**JEQ12_018225 Glycine cleavage system H protein, mitochondrial in Ovis aries [A0A836A0Y5]**

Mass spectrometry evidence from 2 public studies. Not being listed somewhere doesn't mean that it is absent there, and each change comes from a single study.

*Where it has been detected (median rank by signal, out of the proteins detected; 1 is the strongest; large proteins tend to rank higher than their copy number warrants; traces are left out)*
  liver: no. 370 of 4800 (1 study)

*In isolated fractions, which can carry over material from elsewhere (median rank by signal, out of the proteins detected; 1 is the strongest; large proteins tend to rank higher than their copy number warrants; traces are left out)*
  amniotic epithelial cells, microvesicle-depleted culture medium: no. 66 of 2100 (1 study)
  amniotic epithelial cells, culture medium: no. 99 of 2400 (1 study)